# BT_2630, Endo/exonuclease/phosphatase domain-containing protein in Bacteroides thetaiotaomicron [Q8A4G9]

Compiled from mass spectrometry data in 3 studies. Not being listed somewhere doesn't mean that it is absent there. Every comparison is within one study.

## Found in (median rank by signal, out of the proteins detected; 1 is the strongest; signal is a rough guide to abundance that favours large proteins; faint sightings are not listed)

* cultured cells; #990 of 2000 (2 studies, 620 to 1400)

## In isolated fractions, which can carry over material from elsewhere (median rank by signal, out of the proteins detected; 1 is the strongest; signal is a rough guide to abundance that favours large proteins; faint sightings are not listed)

* cultured cells, membranes; #440 of 3200 (1 study)

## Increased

* yeast protein vs glucose as sole carbon source [Bacteroides thetaiotaomicron VPI-5482 cultures in minimal medium]: 4.4x (n=3)
* rokA (glucokinase) deletion vs wild type [whole cells of Bacteroides thetaiotaomicron VPI-5482]: 2.2x (n=5)
* rokA deletion in ppGpp0 background vs ppGpp0 alone [whole cells of Bacteroides thetaiotaomicron VPI-5482]: 2.6x (n=6)

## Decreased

* egg-white protein vs yeast protein as sole carbon source [Bacteroides thetaiotaomicron VPI-5482 cultures in minimal medium]: 4.9x (n=4)
* BT1221 (G6PDH) deletion vs wild type [whole cells of Bacteroides thetaiotaomicron VPI-5482]: 1.8x (n=6)